# Regulation of nuclear pre-mRNA domain containing 1B (RPRD1B), Sus scrofa

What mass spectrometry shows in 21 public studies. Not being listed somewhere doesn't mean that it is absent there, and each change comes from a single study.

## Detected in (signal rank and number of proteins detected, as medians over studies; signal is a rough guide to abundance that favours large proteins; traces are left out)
  peripheral blood mononuclear cells — no. 640 of 2800 (1 study)
  endometrium — no. 1100 of 5100 (1 study)
  airway leukocytes — no. 1000 of 2400 (1 study)
  pancreas — no. 1800 of 6500 (2 studies, 1600 to 1900)
  pancreatic ductal organoids — no. 2000 of 8300 (1 study)
  lung — no. 1500 of 4600 (1 study)
  granulosa cells — no. 1400 of 3700 (2 studies, 880 to 2000)
  pituitary gland — no. 1900 of 6400 (1 study)
  jejunum — no. 1400 of 3500 (1 study)
  lung — no. 1500 of 4200 (2 studies, 1100 to 2000)
  IPEC-J2 cells — no. 1100 of 2000 (1 study)
  longissimus dorsi muscle — no. 1700 of 5100 (1 study)
  liver — no. 1800 of 5600 (1 study)
  small intestine submucosa — no. 910 of 1300 (1 study)
  IPEC-J2 cells (Sus scrofa with Salmonella enterica) — no. 1200 of 2100 (1 study)
  vocal fold — no. 1100 of 1600 (1 study)
  stomach fundus — no. 1300 of 2400 (1 study)
  lung lower lobe — no. 1600 of 3200 (1 study)
  lung upper lobe — no. 1500 of 2900 (1 study)
  right atrium — no. 2100 of 5200 (1 study)
  left ventricle — no. 2100 of 5000 (1 study)
  left atrium — no. 2200 of 5200 (1 study)
  duodenum — no. 1800 of 3500 (1 study)
  right ventricle — no. 2300 of 5000 (1 study)
  stomach pylorus — no. 1800 of 3000 (1 study)
  heart left ventricle — no. 2000 of 3500 (1 study)
  anterior pituitary cells — no. 2900 of 6400 (1 study)
  distal colon — no. 2100 of 3200 (1 study)
  kidney — no. 2200 of 3300 (1 study)
  ileum — no. 2200 of 3300 (1 study)
  proximal colon — no. 2400 of 3500 (1 study)

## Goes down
  6 months vs 0 months old, large-body Lijiang pigs, in longissimus dorsi muscle of large-body Lijiang pigs: 2.1-fold (n=3)